== UTP--glucose-1-phosphate uridylyltransferase (PADG_04374) in Paracoccidioides brasiliensis ==

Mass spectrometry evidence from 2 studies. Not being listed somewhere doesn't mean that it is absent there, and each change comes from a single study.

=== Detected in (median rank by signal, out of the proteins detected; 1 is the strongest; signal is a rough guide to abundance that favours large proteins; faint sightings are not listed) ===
- cultured cells [rank 290 of 1800 (1 study)]
- yeast cells [rank 310 of 1200 (1 study)]

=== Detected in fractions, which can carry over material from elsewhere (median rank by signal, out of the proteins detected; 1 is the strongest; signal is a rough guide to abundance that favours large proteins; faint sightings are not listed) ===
- cultured cells, extracellular vesicles [rank 7 of 660 (1 study)]